Acyl-ACP thioesterase (BT_2075) in Bacteroides thetaiotaomicron [Q8A611]

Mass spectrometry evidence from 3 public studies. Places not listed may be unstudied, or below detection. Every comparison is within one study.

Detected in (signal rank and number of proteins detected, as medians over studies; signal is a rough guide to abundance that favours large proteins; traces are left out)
- cultured cells (Bacteroides thetaiotaomicron with Agathobacter rectalis) — #880 of 2000 (1 study)
- cultured cells — #980 of 2000 (3 studies, 770 to 1500)

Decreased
- whole cells of Bacteroides thetaiotaomicron VPI-5482 | rokA deletion in ppGpp0 background vs ppGpp0 alone | 2-fold (n=6)